Title: DOK3 (Docking protein 3), Gallus gallus

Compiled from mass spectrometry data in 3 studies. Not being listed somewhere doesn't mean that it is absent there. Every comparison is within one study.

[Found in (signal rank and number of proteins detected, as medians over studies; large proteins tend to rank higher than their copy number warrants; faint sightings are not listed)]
- DT40 cells — rank 1700 of 5100 (2 studies, 1500 to 1800)
- bursa of Fabricius (Gallus gallus with Reticuloendotheliosis virus) — rank 2100 of 5600 (1 study)

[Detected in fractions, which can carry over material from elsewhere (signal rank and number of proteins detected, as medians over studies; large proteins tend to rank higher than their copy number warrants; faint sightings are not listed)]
- DT40 cells, chromatin — rank 1300 of 4200 (1 study)